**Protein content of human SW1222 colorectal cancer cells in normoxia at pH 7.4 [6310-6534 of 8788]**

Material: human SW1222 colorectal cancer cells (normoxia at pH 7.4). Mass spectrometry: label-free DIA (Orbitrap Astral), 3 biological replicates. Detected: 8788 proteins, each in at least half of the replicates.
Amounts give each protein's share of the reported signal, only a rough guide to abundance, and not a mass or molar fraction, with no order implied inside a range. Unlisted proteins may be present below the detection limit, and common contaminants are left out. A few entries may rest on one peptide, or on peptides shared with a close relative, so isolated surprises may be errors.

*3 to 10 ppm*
gene name	name
ABHD18	Protein ABHD18
ABITRAM	Protein Abitram
ADCK1	AarF domain-containing protein kinase 1
AHCYL2	Adenosylhomocysteinase 3
AMMECR1	Nuclear protein AMMECR1
AMY1B/AMY1C/AMY1A/…	Alpha-amylase 1B
ANAPC10	Anaphase-promoting complex subunit 10
ANKRD11	Ankyrin repeat domain-containing protein 11
AOC3	Amine oxidase [copper-containing] 3
AP4B1	AP-4 complex subunit beta-1
AP4E1	AP-4 complex subunit epsilon-1
AP5S1	AP-5 complex subunit sigma-1
APAF1	Apoptotic protease-activating factor 1
ARHGAP19	Rho GTPase-activating protein 19
ARHGAP39	Rho GTPase-activating protein 39
ARHGEF40	Rho guanine nucleotide exchange factor 40
ARL6IP6	ADP-ribosylation factor-like protein 6-interacting protein 6
ARV1	Protein ARV1
ATG2A	Autophagy-related protein 2 homolog A
ATP11B	Phospholipid-transporting ATPase IF
AZU1	Azurocidin
BAK1	Bcl-2 homologous antagonist/killer
BIRC5	Baculoviral IAP repeat-containing protein 5
BLTP3B	Bridge-like lipid transfer protein family member 3B
BORA	Protein aurora borealis
BPIFA1	BPI fold-containing family A member 1
BPIFB1	BPI fold-containing family B member 1
BTBD8	BTB/POZ domain-containing protein 8
CABIN1	Calcineurin-binding protein cabin-1
CADPS2	Calcium-dependent secretion activator 2
CAMK1D	Calcium/calmodulin-dependent protein kinase type 1D
CAMP	Cathelicidin antimicrobial peptide
CASP8AP2	CASP8-associated protein 2
CBX4	E3 SUMO-protein ligase CBX4
CCNDBP1	Cyclin-D1-binding protein 1
CCNL2	Cyclin-L2
CDC25C	M-phase inducer phosphatase 3
CDCA3	Cell division cycle-associated protein 3
CDCA7L	Cell division cycle-associated 7-like protein
CDK17	Cyclin-dependent kinase 17
CEP164	Centrosomal protein of 164 kDa
CEP76	Centrosomal protein of 76 kDa
CEP78	Centrosomal protein of 78 kDa
CETN3	Centrin-3
CFAP36	Cilia- and flagella-associated protein 36
CINP	Cyclin-dependent kinase 2-interacting protein
CLSPN	Claspin
COBL	Protein cordon-bleu
COQ10B	Coenzyme Q-binding protein COQ10 homolog B, mitochondrial
CTSL	Procathepsin L
CYP24A1	1,25-dihydroxyvitamin D(3) 24-hydroxylase, mitochondrial
CYREN	Cell cycle regulator of non-homologous end joining
DCAF16	DDB1- and CUL4-associated factor 16
DCBLD1	Discoidin, CUB and LCCL domain-containing protein 1
DCUN1D4	DCN1-like protein 4
DENND2D	DENN domain-containing protein 2D
DNAJC16	DnaJ homolog subfamily C member 16
DOLPP1	Dolichyldiphosphatase 1
DPP8	Dipeptidyl peptidase 8
DYRK1A	Dual specificity tyrosine-phosphorylation-regulated kinase 1A
E4F1	Transcription factor E4F1
EAF1	ELL-associated factor 1
EEF1AKMT4-ECE2/EEF1AKMT4	EEF1AKMT4-ECE2 readthrough transcript protein
EEIG2	EEIG family member 2
EIF2AK3	Eukaryotic translation initiation factor 2-alpha kinase 3
EIF2AK4	eIF-2-alpha kinase GCN2
EPC2	Enhancer of polycomb homolog 2
ESCO2	N-acetyltransferase ESCO2
EYA3	Protein phosphatase EYA3
FAM8A1	Protein FAM8A1
FBXO45	F-box/SPRY domain-containing protein 1
FCSK	L-fucose kinase
FECH	Ferrochelatase, mitochondrial
FOXJ3	Forkhead box protein J3
GAL	Galanin peptides
GBA2	Non-lysosomal glucosylceramidase
GCFC2	Intron Large complex component GCFC2
GMPR	GMP reductase 1
GNPTAB	N-acetylglucosamine-1-phosphotransferase subunits alpha/beta
GPC1	Glypican-1
GRB10	Growth factor receptor-bound protein 10
GTF3A	Transcription factor IIIA
GXYLT1	Glucoside xylosyltransferase 1
HAUS4	HAUS augmin-like complex subunit 4
HCFC2	Host cell factor 2
HDAC8	Histone deacetylase 8
HFE	Hereditary hemochromatosis protein
HMGXB4	HMG domain-containing protein 4
HOXB6	Homeobox protein Hox-B6
HPS3	BLOC-2 complex member HPS3
HRAS	GTPase HRas
IDUA	Alpha-L-iduronidase
IFT20	Intraflagellar transport protein 20 homolog
IRF2BPL	Probable E3 ubiquitin-protein ligase IRF2BPL
ITFG1	T-cell immunomodulatory protein
ITGB8	Integrin beta-8
JAG1	Protein jagged-1
JMY	Junction-mediating and -regulatory protein
JUN	Transcription factor Jun
KBTBD7	Kelch repeat and BTB domain-containing protein 7
KMT2C	Histone-lysine N-methyltransferase 2C
LAMA5	Laminin subunit alpha-5
LAPTM4A	Lysosomal-associated transmembrane protein 4A
LARP1B	La-related protein 1B
LCOR	Ligand-dependent corepressor
LDB1	LIM domain-binding protein 1
LRRC8A	Volume-regulated anion channel subunit LRRC8A
MAP3K21	Mitogen-activated protein kinase kinase kinase 21
MAP7D1	MAP7 domain-containing protein 1
MARCHF6	E3 ubiquitin-protein ligase MARCHF6
MARK3	MAP/microtubule affinity-regulating kinase 3
MBNL2	Muscleblind-like protein 2
MED26	Mediator of RNA polymerase II transcription subunit 26
METAP1D	Methionine aminopeptidase 1D, mitochondrial
MEX3D	RNA-binding protein MEX3D
MFGE8	Lactadherin
MGME1	Mitochondrial genome maintenance exonuclease 1
MICU2	Calcium uptake protein 2, mitochondrial
MON1B	Vacuolar fusion protein MON1 homolog B
MT-ND3	NADH-ubiquinone oxidoreductase chain 3
MTHFSD	Methenyltetrahydrofolate synthase domain-containing protein
NACC2	Nucleus accumbens-associated protein 2
NAGPA	N-acetylglucosamine-1-phosphodiester alpha-N-acetylglucosaminidase
NANP	N-acylneuraminate-9-phosphatase
NAPEPLD	N-acyl-phosphatidylethanolamine-hydrolyzing phospholipase D
NDUFAF5	Arginine-hydroxylase NDUFAF5, mitochondrial
NEDD9	Enhancer of filamentation 1
NELL2	Protein kinase C-binding protein NELL2
NES	Nestin
NF2	Merlin
NGEF	Ephexin-1
NISCH	Nischarin
NPRL2	GATOR1 complex protein NPRL2
NUDT6	Nucleoside diphosphate-linked moiety X motif 6
ORC6	Origin recognition complex subunit 6
OSTM1	Osteopetrosis-associated transmembrane protein 1
PADI1	Protein-arginine deiminase type-1
PALLD	Palladin
PCTP	Phosphatidylcholine transfer protein
PECR	Peroxisomal trans-2-enoyl-CoA reductase
PEX16	Peroxisomal membrane protein PEX16
PEX3	Peroxisomal biogenesis factor 3
PHYHIPL	Phytanoyl-CoA hydroxylase-interacting protein-like
PKN3	Serine/threonine-protein kinase N3
PLAGL2	Zinc finger protein PLAGL2
PNPLA8	Calcium-independent phospholipase A2-gamma
POLE4	DNA polymerase epsilon subunit 4
PPARG	Peroxisome proliferator-activated receptor gamma
PPM1L	Protein phosphatase 1L
PRUNE2	Protein prune homolog 2
PTRHD1	Putative peptidyl-tRNA hydrolase PTRHD1
PUS10	tRNA pseudouridine synthase Pus10
RAB11A	Ras-related protein Rab-11A
RAD1	Cell cycle checkpoint protein RAD1
RALGAPA1	Ral GTPase-activating protein subunit alpha-1
RANBP6	Ran-binding protein 6
RBL1	Retinoblastoma-like protein 1
RERE	Arginine-glutamic acid dipeptide repeats protein
RFFL	E3 ubiquitin-protein ligase rififylin
RFWD3	E3 ubiquitin-protein ligase RFWD3
RITA1	RBPJ-interacting and tubulin-associated protein 1
RND3	Rho-related GTP-binding protein RhoE
RNF170	E3 ubiquitin-protein ligase RNF170
RPS6KA5	Ribosomal protein S6 kinase alpha-5
RPUSD4	Pseudouridylate synthase RPUSD4, mitochondrial
RWDD4	RWD domain-containing protein 4
SCNM1	Sodium channel modifier 1
SCRN3	Secernin-3
SDHAF1	Succinate dehydrogenase assembly factor 1, mitochondrial
SELENON	Selenoprotein N
SEMA5A	Semaphorin-5A
SERPINB8	Serpin B8
SHROOM1	Protein Shroom1
SIPA1	Signal-induced proliferation-associated protein 1
SIVA1	Apoptosis regulatory protein Siva
SLC25A46	Mitochondrial outer membrane protein SLC25A46
SLC38A10	Solute carrier family 38 member 10
SLC39A3	Zinc transporter ZIP3
SLC41A2	Solute carrier family 41 member 2
SLX4	Structure-specific endonuclease subunit SLX4
SMCO2	Single-pass membrane and coiled-coil domain-containing protein 2
SMPD2	Sphingomyelin phosphodiesterase 2
SNX13	Sorting nexin-13
SPHK2	Sphingosine kinase 2
SPOP	Speckle-type POZ protein
SRF	Serum response factor
STAT2	Signal transducer and activator of transcription 2
STIM2	Stromal interaction molecule 2
SUOX	Sulfite oxidase, mitochondrial
TAF3	Transcription initiation factor TFIID subunit 3
TARBP1	tRNA (guanosine(18)-2'-O)-methyltransferase TARBP1
TFDP2	Transcription factor Dp-2
TFPT	TCF3 fusion partner
THAP10	THAP domain-containing protein 10
TIMM13	Mitochondrial import inner membrane translocase subunit Tim13
TIMM22	Mitochondrial import inner membrane translocase subunit Tim22
TINAGL1	Tubulointerstitial nephritis antigen-like
TMEM14C	Transmembrane protein 14C
TMEM179B	Transmembrane protein 179B
TMEM186	Transmembrane protein 186
TMEM41B	Transmembrane protein 41B
TMPRSS13	Transmembrane protease serine 13
TOP1MT	DNA topoisomerase I, mitochondrial
TOR1B	Torsin-1B
TRIM47	E3 ubiquitin-protein ligase TRIM47
TUSC2	Tumor suppressor candidate 2
TXNL4A	Thioredoxin-like protein 4A
UBE2E1	Ubiquitin-conjugating enzyme E2 E1
UEVLD	Ubiquitin-conjugating enzyme E2 variant 3
UQCR10	Cytochrome b-c1 complex subunit 9
USP9Y	Ubiquitin carboxyl-terminal hydrolase 9Y
VAMP4	Vesicle-associated membrane protein 4
VEZT	Vezatin
VMA21	Vacuolar ATPase assembly integral membrane protein VMA21
WASHC2C	WASH complex subunit 2C
WDFY3	WD repeat and FYVE domain-containing protein 3
WDR91	WD repeat-containing protein 91
WWOX	WW domain-containing oxidoreductase
YEATS2	YEATS domain-containing protein 2
ZBED3	Zinc finger BED domain-containing protein 3
ZBTB10	Zinc finger and BTB domain-containing protein 10
ZFYVE27	Protrudin
ZNF184	Zinc finger protein 184
ZNRF1	E3 ubiquitin-protein ligase ZNRF1
ZWINT	Outer kinetochore KNL1 complex subunit ZWINT